## Homeobox protein Nkx-6.1 (Nkx6-1), Mus musculus

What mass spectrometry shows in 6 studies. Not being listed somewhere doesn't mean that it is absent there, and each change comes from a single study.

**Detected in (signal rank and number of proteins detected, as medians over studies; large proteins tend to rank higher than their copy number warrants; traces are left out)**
MIN6 cells: no. 3100 of 8300 (1 study)
pancreatic epithelial cells: no. 2500 of 5400 (1 study)
pancreatic islets: no. 4200 of 8400 (3 studies, 2500 to 5200)

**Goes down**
pancreatic islets of female mice | beta-cell Vps41 knockout vs floxed control | 2.7× (n=3)

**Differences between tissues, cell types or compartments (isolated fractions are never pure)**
Mus musculus | cranial vs spinal motor neurons, both untreated at 0 h | 2.7× higher (n=2)